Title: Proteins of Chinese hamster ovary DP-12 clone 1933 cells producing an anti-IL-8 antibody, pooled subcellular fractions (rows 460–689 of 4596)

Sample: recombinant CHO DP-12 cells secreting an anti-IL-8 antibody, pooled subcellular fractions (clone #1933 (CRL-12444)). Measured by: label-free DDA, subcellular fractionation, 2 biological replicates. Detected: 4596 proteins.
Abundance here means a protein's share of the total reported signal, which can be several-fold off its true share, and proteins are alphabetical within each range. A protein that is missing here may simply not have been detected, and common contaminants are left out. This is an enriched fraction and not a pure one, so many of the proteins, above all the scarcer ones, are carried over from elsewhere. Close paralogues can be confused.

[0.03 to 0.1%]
symbol,protein_name
CHO-CR,Carbonyl reductase
EIF3I,Eukaryotic translation initiation factor 3 subunit I
H671_1g1136,Asparagine synthetase [glutamine-hydrolyzing]
H671_1g1559,Dynactin subunit 2
H671_2g6122,ATPase family AAA domain-containing protein 3
H671_3g10055,Alpha-centractin
H671_3g8834,Vesicular integral-membrane protein VIP36
H671_3g9259,Presequence protease
H671_3g9526,Phenylalanyl-tRNA synthetase alpha chain
H671_6g16114,Microtubule-associated protein RP/EB family member 1
H671_xg20015,Heterogeneous nuclear ribonucleoprotein H2
I79_000224,Adenine phosphoribosyltransferase
I79_000256,"Cytochrome c oxidase subunit 4 isoform 1, mitochondrial"
I79_001227,Translational activator GCN1
I79_001246,Lupus La protein-like
I79_001414,Ubiquitinyl hydrolase 1
I79_002071,"Solute carrier family 2, facilitated glucose transporter member 9"
I79_002145,Ribosomal L1 domain-containing protein 1
I79_002546,"Trifunctional enzyme subunit beta, mitochondrial"
I79_002670,Cullin-associated NEDD8-dissociated protein 1
I79_002888,26S protease regulatory subunit 6A
I79_003356,"Aspartyl-tRNA synthetase, cytoplasmic"
I79_003541,V-type proton ATPase catalytic subunit A
I79_003886,Transmembrane emp24 domain-containing protein 9
I79_004727,Cysteine-rich protein 2
I79_004870,Ras-related protein Rab-18
I79_005005,Proliferating cell nuclear antigen
I79_005045,Isocitrate dehydrogenase
I79_005051,Nucleolar protein 56
I79_005333,LanC-like protein 1
I79_005510,40S ribosomal protein S27
I79_005710,LIM and SH3 domain protein 1
I79_006238,Kinectin
I79_006430,E3 ubiquitin-protein ligase HUWE1
I79_007062,Caveolin
I79_007683,ATP-binding cassette sub-family F member 2
I79_007809,Peroxidasin-like
I79_008180,UPF0556 protein C19orf10-like
I79_008223,Tubulin beta chain
I79_008602,"NADH-ubiquinone oxidoreductase 75 kDa subunit, mitochondrial"
I79_009067,Exportin-2
I79_009418,Dihydrolipoamide acetyltransferase component of pyruvate dehydrogenase complex
I79_010054,Succinyl-CoA:3-ketoacid-coenzyme A transferase
I79_010870,Glycyl-tRNA synthetase
I79_012342,Dihydropyrimidinase-related protein 2
I79_012943,Ribosomal protein
I79_013488,Protein canopy-like 2
I79_013489,Citrate synthase
I79_013693,Heme oxygenase 2
I79_014957,Matrin-3
I79_015306,Tubulin alpha chain
I79_016257,Lysosome-associated membrane glycoprotein 2
I79_016749,Elongation factor 1-gamma
I79_016847,Transcription factor BTF3
I79_017672,"Phosphate carrier protein, mitochondrial"
I79_017891,Actin-related protein 2/3 complex subunit 1B
I79_017912,Nuclear mitotic apparatus protein 1
I79_018133,S-formylglutathione hydrolase
I79_018305,60S ribosomal protein L18
I79_018416,Lysine--tRNA ligase
I79_018719,Glutathione S-transferase A4
I79_019004,Cytosolic non-specific dipeptidase
I79_019060,Lin-7-like C
I79_019120,Peptidylprolyl isomerase
I79_019325,Pantetheinase
I79_021170,Plastin-3
I79_021374,Calcium-binding mitochondrial carrier protein SCaMC-1
I79_021855,F-actin-capping protein subunit alpha-1
I79_022285,"Succinate dehydrogenase [ubiquinone] iron-sulfur subunit, mitochondrial"
I79_023037,Protein CTLA-2-beta
I79_023184,Eukaryotic translation initiation factor 4B
I79_025923,"Adenylate kinase 2, mitochondrial"
I79_025997,Vesicle-fusing ATPase

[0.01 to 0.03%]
gene,protein
AK3,"GTP:AMP phosphotransferase AK3, mitochondrial"
EIF6,Eukaryotic translation initiation factor 6
GFM1,"Elongation factor G, mitochondrial"
H671_1g1142,Peptidylprolyl isomerase
H671_1g1349,RNA-binding protein 8A
H671_1g1934,26S proteasome non-ATPase regulatory subunit 6
H671_1g2882,Splicing factor 3 subunit 1
H671_2g6390,60S ribosomal protein L37a
H671_2g7347,Thymidylate synthase
H671_3g8566,Ragulator complex protein LAMTOR1-like protein
H671_3g8924,PDZ and LIM domain protein 1
H671_3g9531,Aspartate aminotransferase
H671_4g12986,Putative ATP-dependent RNA helicase DDX6
H671_4g13282,Glutaminyl-tRNA synthetase
I79_000004,ATP synthase subunit gamma
I79_000083,"Isoleucyl-tRNA synthetase, mitochondrial"
I79_000655,Integrin beta
I79_001963,"Arginyl-tRNA synthetase, cytoplasmic"
I79_002147,Eukaryotic peptide chain release factor GTP-binding subunit ERF3B
I79_002180,Vinculin
I79_002227,Vesicle-associated membrane protein-associated protein B
I79_002244,Nucleoprotein TPR
I79_002261,Leukocyte elastase inhibitor A
I79_002368,Brain-specific angiogenesis inhibitor 1-associated protein 2
I79_002401,THO complex subunit 4
I79_002584,Protein phosphatase 1G
I79_002619,Dolichyl-diphosphooligosaccharide--protein glycosyltransferase subunit 2
I79_002741,Fragile X mental retardation syndrome-related protein 2
I79_003169,Reticulocalbin-1
I79_003304,Calcyclin-binding protein
I79_003577,Proteasome subunit alpha type
I79_003742,Sorbitol dehydrogenase
I79_003830,Calcium-binding protein p22
I79_003928,Sideroflexin
I79_004047,"Splicing factor, arginine/serine-rich 5"
I79_004230,GMP synthase [glutamine-hydrolyzing]
I79_004425,MAGUK p55 subfamily member 6
I79_004823,ADP-ribosylation factor-like protein 8A
I79_005122,60S ribosomal protein L18a
I79_005133,Glycosyltransferase 25 family member 1
I79_005141,Bone marrow stromal antigen 2
I79_005296,Glypican-1
I79_005430,Alpha-mannosidase
I79_005459,SPARC
I79_005789,Activator of 90 kDa heat shock protein ATPase-like 1
I79_005870,Interleukin enhancer-binding factor 3
I79_006047,Inorganic pyrophosphatase
I79_006077,Lipoprotein lipase
I79_006080,"V-type proton ATPase subunit B, brain isoform"
I79_006265,Endonuclease domain-containing 1 protein
I79_006528,Translationally-controlled tumor protein
I79_006551,cAMP-dependent protein kinase type I-alpha regulatory subunit
I79_006897,Tyrosine--tRNA ligase
I79_006915,"KH domain-containing, RNA-binding, signal transduction-associated protein 1"
I79_007228,Epidermal growth factor receptor kinase substrate 8
I79_007793,26S protease regulatory subunit 4
I79_007819,Leukotriene A-4 hydrolase
I79_007869,Protein ITFG3
I79_008214,ATP-dependent Clp protease proteolytic subunit
I79_008472,Cancer-associated gene 1 protein-like
I79_008547,Proteasome activator complex subunit 2
I79_008554,Phosphoenolpyruvate carboxykinase
I79_008707,"H1.2 linker histone, cluster member"
I79_009378,ATP-binding cassette sub-family G member 3
I79_009507,Ubiquitin-conjugating enzyme E2 L3
I79_009931,60S ribosomal protein L36a
I79_010006,Annexin
I79_010217,Protein FAM98B
I79_010385,RuvB-like helicase
I79_010394,Coatomer subunit gamma
I79_010397,Cellular nucleic acid-binding protein
I79_010517,Heterogeneous nuclear ribonucleoprotein R
I79_010618,40S ribosomal protein S19
I79_010731,"Peptidyl-tRNA hydrolase 2, mitochondrial"
I79_010753,Alpha-actinin-4
I79_010919,"Spectrin beta chain, brain 1"
I79_010920,"Spectrin beta chain, brain 1"
I79_011057,60S ribosomal protein L30
I79_011094,"LETM1 and EF-hand domain-containing protein 1, mitochondrial"
I79_011145,"Splicing factor, arginine/serine-rich 3"
I79_011259,Insulin-like growth factor 2 mRNA-binding protein 2
I79_011287,Putative ATP-dependent RNA helicase DHX30
I79_011353,Enhancer of mRNA-decapping protein 4
I79_011363,High mobility group protein B2
I79_011666,14-3-3 protein beta/alpha
I79_011695,Peptidylprolyl isomerase
I79_012005,Mitochondrial import receptor subunit TOM70
I79_012225,Palmitoyl-protein thioesterase 1
I79_012331,Clusterin
I79_012403,Flavin reductase
I79_012433,Proteasome subunit beta type-1
I79_012527,"Isoleucyl-tRNA synthetase, cytoplasmic"
I79_012663,Small nuclear ribonucleoprotein Sm D2
I79_012811,Aspartyl/asparaginyl beta-hydroxylase
I79_012963,Src substrate cortactin
I79_013138,"H-2 class I histocompatibility antigen, D-D alpha chain"
I79_013210,"3-ketoacyl-CoA thiolase B, peroxisomal"
I79_013268,Cytosol aminopeptidase
I79_013441,Catenin delta-1
I79_013592,Heterogeneous nuclear ribonucleoprotein M
I79_013714,Ubiquitin-conjugating enzyme E2 N
I79_013731,Myb-binding protein 1A
I79_013967,Translocon-associated protein subunit delta
I79_014257,Eukaryotic translation initiation factor 1A
I79_014378,Prefoldin subunit 2
I79_014394,Myelin protein P0
I79_014456,Isocitrate dehydrogenase
I79_015153,Adenylosuccinate lyase
I79_015311,"ATP-binding cassette sub-family B member 6, mitochondrial"
I79_015451,FYVE and coiled-coil domain-containing protein 1
I79_015501,"Dynamin-like 120 kDa protein, mitochondrial"
I79_015588,LIM domain and actin-binding protein 1
I79_015854,Tubulin--tyrosine ligase-like protein 12
I79_015928,D-dopachrome decarboxylase
I79_016100,DnaJ-like subfamily B member 11
I79_016110,60S ribosomal protein L28
I79_016650,U1 small nuclear ribonucleoprotein 70 kDa
I79_017128,26S proteasome non-ATPase regulatory subunit 14
I79_017225,DNA helicase
I79_017750,Plexin-B2
I79_017819,AP-2 complex subunit mu-1
I79_018503,Prothymosin alpha
I79_018572,Ran GTPase-activating protein 1
I79_018833,Coatomer subunit delta
I79_018906,Prostaglandin reductase 1
I79_018909,Proteasome-associated protein ECM29-like
I79_018980,Guanine nucleotide-binding protein G(I)/G(S)/G(T) subunit beta-2
I79_019066,"Actin, cytoplasmic 2"
I79_019105,26S protease regulatory subunit S10B
I79_019124,Putative ATP-dependent RNA helicase DDX23
I79_019424,RNA-binding protein FUS
I79_019923,N-acetylglucosamine-6-sulfatase
I79_020086,EF-hand domain-containing protein D2
I79_020214,Proteasome subunit alpha type
I79_020511,Myosin regulatory light chain 12B
I79_021040,Glucose-6-phosphate 1-dehydrogenase
I79_021090,Phenylalanyl-tRNA synthetase beta chain
I79_021326,Lactadherin
I79_021396,"Isovaleryl-CoA dehydrogenase, mitochondrial"
I79_021686,Sideroflexin
I79_021722,Tripeptidyl-peptidase 1
I79_021856,Putative helicase MOV-10
I79_021945,Pre-mRNA-processing factor 19
I79_022148,Arp2/3 complex 34 kDa subunit
I79_022277,Nuclease-sensitive element-binding protein 1
I79_022432,Serine/arginine repetitive matrix protein 2
I79_022499,NHP2-like protein 1
I79_023115,Small ubiquitin-related modifier
I79_023615,"Procollagen-lysine,2-oxoglutarate 5-dioxygenase 1"
I79_023832,Leucine-rich repeat flightless-interacting protein 1
I79_023846,40S ribosomal protein S30
I79_024025,NHP2-like protein 1
I79_024382,Phosphoserine aminotransferase
I79_024438,Glutathione S-transferase omega-1
I79_026192,Vesicle-fusing ATPase
MTAP,S-methyl-5-thioadenosine phosphorylase
PDH-A1,Pyruvate dehydrogenase E1 component subunit alpha